FHIP2B FHF complex subunit HOOK-interacting protein 2B in Homo sapiens

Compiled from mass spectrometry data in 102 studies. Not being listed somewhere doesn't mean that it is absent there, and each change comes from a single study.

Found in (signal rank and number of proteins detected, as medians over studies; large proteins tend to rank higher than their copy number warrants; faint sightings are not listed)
* blastocyst — #1500 of 5800 (1 study)
* organotypic epidermis — #2400 of 6700 (1 study)
* BJ fibroblasts — #1700 of 2500 (1 study)
* THP-1 macrophages — #2800 of 7100 (1 study)
* germinal vesicle oocytes — #2700 of 6000 (1 study)
* LS1034 cells — #3200 of 7900 (1 study)
* THP-1 macrophages (Homo sapiens with Vaccinia virus) — #3200 of 7200 (1 study)
* mesenchymal stem cells — #3100 of 6800 (1 study)
* 2-cell embryo — #3200 of 6100 (1 study)
* MIA PaCa-2 cells — #3200 of 6100 (1 study)
* iPSC-derived dopaminergic neurons — #4100 of 8800 (1 study)
* MRC-5 cells — #3400 of 5900 (1 study)
* MRC-5 cells (Homo sapiens with Simian adenovirus Y25 with Severe acute respiratory syndrome coronavirus 2) — #3400 of 5900 (1 study)
* hepatocytes — #3300 of 5100 (1 study)
* MDA-MB-468 cells — #4800 of 11000 (1 study)
* mesangial cells — #3800 of 6800 (1 study)
* intestinal epithelial cell monolayers — #3600 of 5500 (1 study)
* U2OS cells — #4700 of 9300 (2 studies, 3400 to 6000)
* BT-20 cells — #4400 of 8100 (1 study)
* 22Rv1 cells — #3800 of 6100 (2 studies, 3400 to 4300)
* HFFF-TERT fibroblasts (Homo sapiens with Human betaherpesvirus 5) — #3900 of 6200 (1 study)
* transplanted colon organoids — #4100 of 6700 (1 study)
* induced pluripotent stem cells — #4400 of 7800 (1 study)
* D283 Med cells — #5000 of 9600 (1 study)
* lentoid bodies — #4700 of 8700 (1 study)
* iPSC-derived cardiomyocytes — #4900 of 8800 (2 studies, 3800 to 5900)
* placenta barrier model — #4300 of 7000 (1 study)
* COR-L24 cells — #4900 of 8500 (1 study)
* cholangiocytes — #4600 of 7500 (1 study)
* Ewing sarcoma cells — #4500 of 7300 (1 study)
* U-87 MG cells — #4700 of 7900 (2 studies, 4200 to 5300)
* urothelial cells — #4600 of 7500 (1 study)
* skin organoid epidermis — #4500 of 7100 (1 study)
* urothelial cells (Homo sapiens with BK polyomavirus) — #4700 of 7500 (1 study)
* enteroids — #4300 of 6300 (1 study)
* LM2 cells — #4700 of 7100 (1 study)
* LX-2 cells — #4700 of 7300 (2 studies, 4200 to 5200)
* trophectoderm-like cells — #5100 of 8600 (1 study)
* RKO cells — #4800 of 7400 (1 study)
* hepatic stellate cells — #4500 of 6400 (1 study)
* jejunal enteroids — #4600 of 6700 (1 study)
* liver sinusoidal endothelial cells — #4600 of 6800 (1 study)
* A549 cells — #4900 of 7500 (7 studies, 3800 to 5500)
* iPSC-derived neurons — #4600 of 6600 (1 study)
* Huh7 cells — #5600 of 9800 (3 studies, 4600 to 6500)
* BT-549 cells — #4900 of 7500 (1 study)
* liver endothelial cells — #5300 of 8400 (1 study)
* cultured cancer cells — #5300 of 8300 (1 study)
* iPSC-derived macrophages — #5600 of 9100 (1 study)
* NCI-H1568 cells — #4900 of 7200 (1 study)
* foreskin fibroblasts — #5000 of 7200 (1 study)
* colon organoids — #5100 of 7500 (1 study)
* A549 cells (Homo sapiens with Influenza A virus) — #5400 of 8600 (1 study)
* kidney tubular epithelial cells — #5700 of 9200 (1 study)
* SH-SY5Y cells — #5500 of 8400 (2 studies, 4700 to 6200)
* induced neurons — #5600 of 8700 (2 studies, 4700 to 6500)
* MCF7 cells — #5600 of 8600 (3 studies, 4900 to 5900)
* blood outgrowth endothelial cells — #5500 of 8300 (1 study)
* LS180 cells — #6400 of 11000 (1 study)
* HCT116 cells — #5600 of 8400 (2 studies, 4000 to 7200)
* KYSE-270 cells — #5600 of 8300 (1 study)
* cardiac endothelial cells — #5700 of 8400 (1 study)
* lung endothelial cells — #5800 of 8500 (1 study)
* HUVEC — #5900 of 8900 (2 studies, 5800 to 6000)
* HepG2 cells — #5700 of 8200 (2 studies)
* HaCaT cells — #6100 of 9000 (2 studies, 5800 to 6400)
* HEK293 cells — #6800 of 11000 (1 study)
* head and neck squamous cell carcinoma tumor — #6300 of 9200 (1 study)
* SK-MEL-28 cells — #6800 of 11000 (1 study)

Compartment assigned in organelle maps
* cytosol — U2OS cells, HEK293 cells, SGBS adipocytes, SGBS preadipocytes

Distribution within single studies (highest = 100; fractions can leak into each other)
* MCF7 cells 100, BT-549 cells 92, HCC1187 cells 90, LCC2 cells 65, down to HCC70 cells 49
* HCC1419 cells 100, BT-20 cells 81, MCF7 cells 73, T47D cells 65, down to HCC38 cells 56
* HCC2157 cells 100, BT-549 cells 88, SUM185PE cells 82, HCC1937 cells 64, down to HCC1599 cells 38
* adipocytes 100, white adipose tissue 49, stromal vascular fraction 1
* MIA PaCa-2 cells 100, PANC-1 cells 36, AsPC-1 cells 18, SW1990 cells 10

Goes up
* 22Rv1 prostate cancer cells vs benign RWPE-1 cells, both in MEM — human 22Rv1 prostate cancer cells vs human RWPE-1 benign prostate epithelial cells — 1.9× (n=3)
* EBV infection (2 days) vs uninfected — primary B cells isolated from human peripheral blood and cultured — 1.6× (n=3)
* triple-negative breast tumor vs matched adjacent non-tumor tissue — surgically resected breast tissue from patients with triple-negative breast cancer — 1.7× (n=9)
* SARS-CoV-2 infection (24 h) vs mock — human Calu-3 cells — 1.4× (n=3)
* cortical organoids (IDMA medium) vs undifferentiated iPSCs — 10-week cortical organoids differentiated from human induced pluripotent stem cells vs human induced pluripotent stem cells (UCLiOO017-A-1 line) — quantified only in IDMA organoid (n=3)
* cortical organoids (BrainPhys medium) vs undifferentiated iPSCs — 10-week cortical organoids differentiated from human induced pluripotent stem cells vs human induced pluripotent stem cells (UCLiOO017-A-1 line) — quantified only in BrainPhys organoid (n=3)
* embryoid bodies vs iPSCs — embryoid bodies differentiated from human hi12 iPSCs vs human hi12 induced pluripotent stem cells — 1.6× (n=3)
* embryoid body differentiation vs undifferentiated stem cells — embryoid bodies differentiated from human HS980 embryonic stem cells vs human HS980 embryonic stem cells — 1.8× (n=3)
* TGFB1 (10 ng/mL, 48 h) vs untreated — human HCCLM3 hepatocellular carcinoma cells — 1.7× (n=3)
* auxin-induced UPF1 depletion (15 h) vs DMSO — human HCT116 cells with auxin-inducible degron-tagged UPF1 — 1.7× (n=5)
* auxin-induced UPF1 depletion (18 h) vs DMSO — human HCT116 cells with auxin-inducible degron-tagged UPF1 — 1.7× (n=5)
* auxin-induced UPF1 depletion (24 h) vs DMSO — human HCT116 cells with auxin-inducible degron-tagged UPF1 — 1.6× (n=4)
* COX6B1 knockout vs wild type — human HEK293 cells — 2.4× (n=3)
* ATP5F1B knockout vs wild type — human HEK293 cells — 2.6× (n=3)
* 10 µM DUBTAC A1 (48 h) vs DMSO — human Huh7 cells — 1.8× (n=3)
* induced hepatocytes vs iPSCs, both control — induced hepatocytes differentiated from human iPSCs in culture vs human induced pluripotent stem cells — quantified only in iHep control (n=5)
* Ngn2-induced neurons (18 days) vs hiPSCs — human hiPSC-derived Ngn2-induced neurons vs human hiPSCs — 9.3× (n=2)
* day 10 vs day 0 of neuronal differentiation — H9 human embryonic stem cells differentiating into induced neurons by NGN2 induction — 1.3× (n=2)
* passage 0 vs day 17 of differentiation — human induced pluripotent stem cells differentiated into keratinocytes in culture — 1.5× (n=5)
* day 4 of differentiation vs day 0 iPSCs — human Ff-I01 iPSCs differentiated into hepatocyte-like cells in 2D culture — 1.7× (n=2)
* day 7 of differentiation vs day 0 iPSCs — human Ff-I01 iPSCs differentiated into hepatocyte-like cells in 2D culture — 1.8× (n=3)
* day 9 of differentiation vs day 0 iPSCs — human Ff-I01 iPSCs differentiated into hepatocyte-like cells in 2D culture — 1.7× (n=3)
* day 11 of differentiation vs day 0 iPSCs — human Ff-I01 iPSCs differentiated into hepatocyte-like cells in 2D culture — 2.5× (n=3); this study has 3 more such comparisons
* LNCaP prostate cancer cells vs benign RWPE-1 cells, both in MEM — human LNCaP prostate cancer cells vs human RWPE-1 benign prostate epithelial cells — 1.9× (n=3)
* TGF-β1 (10 days) vs untreated — human MCF10A cells — 1.7× (n=2)
* palbociclib (7 days) vs DMSO, in serum-containing medium — human MDA-MB-231 breast cancer cells — 1.5× (n=2)
* palbociclib (7 days) vs DMSO, serum-free medium for the last 24 h — human MDA-MB-231 breast cancer cells — 1.5× (n=3)
* E14 (1 µM, 18 h) vs DMSO — human MM.1S multiple myeloma cells — 3.7× (n=4)
* day 10 vs day 1 of differentiation, without IGF1 — primary human myotubes differentiated in culture from skeletal muscle myoblasts in serum-free medium — quantified only in -IGF1 day 10 (n=4)
* day 10 vs day 1 of differentiation, with IGF1 — primary human myotubes differentiated in culture from skeletal muscle myoblasts in serum-free medium — 2.6× (n=4)
* PC3 prostate cancer cells vs benign RWPE-1 cells, both in MEM — human PC3 prostate cancer cells vs human RWPE-1 benign prostate epithelial cells — 1.8× (n=3)
* day 18 vs day 0 of neuronal induction, 2D culture — human ReNcell neural stem cells differentiated into neurons — 1.4× (n=2)
* palbociclib 6 days vs 2 days — human RPE1 cells arrested in G1 with palbociclib — 1.4× (n=3)
* CTCF degradation by IAA (48 h) vs untreated — human SEM B-cell acute lymphoblastic leukemia cells carrying an auxin-inducible degron on CTCF — 1.3× (n=3)
* 10 µM TBBPS vs DMSO (4 days) — in vitro differentiated human SGBS adipocytes — 1.5× (n=4)
* rosiglitazone vs DMSO (8 days) — in vitro differentiated human SGBS adipocytes — 1.6× (n=3)
* 10 µM TBBPS vs DMSO (8 days) — in vitro differentiated human SGBS adipocytes — 1.6× (n=4)
* 10 µM TCBPS vs DMSO (8 days) — in vitro differentiated human SGBS adipocytes — 1.6× (n=4)
* FT671 vs DMSO, undifferentiated — human SH-SY5Y neuroblastoma cells — quantified only in Undiff FT671 (n=3)
* 1 nM R1881 for 28 h vs DMSO — human VCaP prostate cancer cells after 2 days in hormone-deprived medium — 1.7× (n=3)

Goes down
* TGS1 knockdown vs control shRNA — human acute myeloid leukaemia cells — 1.9× (n=3)
* hypoxia (1% O2, 1 week) vs normoxia (21% O2) — human HEK293 wild-type cells — 1.5× (n=3)
* acetaminophen plus interleukin-6 vs interleukin-6 alone — human HepG2 hepatoma cells — 3.3× (n=3)
* testosterone, follistatin and myokine cocktail combined vs untreated — human embryonic stem cell-derived skeletal muscle myotubes (GENEA016 line) differentiated in culture — 2.9× (n=3)
* follistatin vs untreated — human embryonic stem cell-derived skeletal muscle myotubes (GENEA016 line) differentiated in culture — 2.5× (n=3)
* narciclasine (24 h) vs DMSO — human HMC3 microglial cells — 2× (n=3)
* Torin2 (24 h) vs DMSO — human HMC3 microglial cells — 1.9× (n=3)
* iPSC 201B7 vs parental dermal fibroblasts — human induced pluripotent stem cells 201B7 vs human dermal fibroblasts HDF1388 in culture — quantified only in Fibroblasts (n=3)
* PUM2 siRNA vs non-targeting siRNA — human KGN granulosa tumor cells — 1.5× (n=3)
* differentiation day 1 (24 h) vs proliferating myoblasts (day -1) — immortalized human KM155C25 skeletal muscle satellite cells — 1.4× (n=3)
* compound T (48 h) vs DMSO — human PC3 cells — 1.5× (n=3)
* differentiated vs undifferentiated, wild type — human SH-SY5Y neuroblastoma cells — 3.6× (n=3)
* 500 nM decitabine vs untreated — human SKOV3-IP1 ovarian cancer cells — quantified only in control (n=3)
* MVA infection (12 h) vs mock-infected (12 h) — PMA-differentiated human THP-1 macrophages — 1.3× (n=2)
* MVA infection with cytosine arabinoside (12 h) vs mock-infected (12 h) — PMA-differentiated human THP-1 macrophages — 1.4× (n=2)
* temozolomide for 6 days vs untreated — human U251 glioblastoma cells under continuous temozolomide treatment — 5.3× (n=5)
* temozolomide for 10 days vs untreated — human U251 glioblastoma cells under continuous temozolomide treatment — 1.7× (n=5)

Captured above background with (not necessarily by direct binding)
* wild-type envelope pull-down vs control pull-down — anti-FLAG pull-downs from human Huh7 cells expressing FLAG-tagged dengue virus envelope protein — quantified only in Huh7 WT E (n=3)

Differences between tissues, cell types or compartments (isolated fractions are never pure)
* primary adipocytes vs stromal vascular fraction — Homo sapiens — 76× higher (n=7)
* whole adipose tissue vs stromal vascular fraction — Homo sapiens — 27× higher (n=7)

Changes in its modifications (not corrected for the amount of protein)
* S736 phosphorylation (Q86V87): DYRK1B-SFB overexpression (doxycycline, 36 h) vs DYRK1B control line — human RPE1 epithelial cells — 3× higher (n=2)
* S736 phosphorylation (Q86V87): DYRK1A(WT)-SFB overexpression vs parental — human RPE-1 retinal pigment epithelial cells — 4.1× higher (n=4)
* S736 phosphorylation (Q86V87): kinase-dead DYRK1A(K188R)-SFB vs wild-type DYRK1A-SFB overexpression — human RPE-1 retinal pigment epithelial cells — 5× lower (n=4)